## SEL1L adaptor subunit of ERAD E3 ubiquitin ligase (SEL1L) in Bos taurus [F1MGJ5]

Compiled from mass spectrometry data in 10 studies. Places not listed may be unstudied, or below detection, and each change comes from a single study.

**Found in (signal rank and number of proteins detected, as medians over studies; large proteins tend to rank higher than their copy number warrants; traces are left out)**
embryo | rank 510 of 1700 (1 study)
testis | rank 1200 of 4400 (1 study)
4-6 cell embryo | rank 760 of 1600 (1 study)
cumulus cells | rank 880 of 2100 (1 study)
granulosa cells | rank 1300 of 4100 (1 study)
myoblasts | rank 1700 of 4800 (1 study)
anterior pituitary | rank 1600 of 3800 (1 study)
blastocyst | rank 1200 of 2000 (1 study)
8-12 cell embryo | rank 1100 of 1600 (1 study)
peripheral blood lymphocytes | rank 1300 of 1900 (1 study)
arcuate nucleus | rank 2500 of 4300 (1 study)
kidney | rank 2800 of 5200 (1 study)